Title: Metabolites detected in Escherichia coli cultures by untargeted LC-MS/MS

Escherichia coli cultures from a study expressing a biosynthetic gene cluster from the gut bacterium Akkermansia muciniphila in the BL21 strain were profiled by reversed-phase LC-MS/MS in positive ion mode. The cultures were grown under different conditions, including IPP supplementation and high glucose. Compounds were named by matching fragment spectra to reference libraries, so the list covers only a small set of matched molecules.

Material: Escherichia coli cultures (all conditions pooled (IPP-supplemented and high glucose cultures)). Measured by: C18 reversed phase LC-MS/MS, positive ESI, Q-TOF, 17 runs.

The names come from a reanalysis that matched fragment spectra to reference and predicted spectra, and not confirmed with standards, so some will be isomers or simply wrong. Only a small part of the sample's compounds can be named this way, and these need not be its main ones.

N6-Succinyladenosine [found in 6 of 17 runs]
3'-Dephosphocoenzyme A [found in 4 of 17 runs]
C10:0 N-Acyl arginine [found in 2 of 17 runs]

N6-succinyladenosine is a dephosphorylated by-product of adenylosuccinate in purine synthesis, and 3'-dephosphocoenzyme A is the last intermediate before coenzyme A, so both fit bacterial central metabolism. The N-decanoyl arginine match is a library assignment and should be treated as tentative.